== Ammonium transporter 1 member 1 (AMT1-1), Oryza sativa ==

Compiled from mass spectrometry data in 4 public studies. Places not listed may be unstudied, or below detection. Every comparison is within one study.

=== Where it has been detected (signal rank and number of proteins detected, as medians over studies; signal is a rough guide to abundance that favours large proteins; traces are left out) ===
• leaf (Oryza sativa with Magnaporthe oryzae)	rank 890 of 2300 (1 study)
• leaf	rank 1000 of 2900 (3 studies, 590 to 4500)
• anther	rank 850 of 1600 (1 study)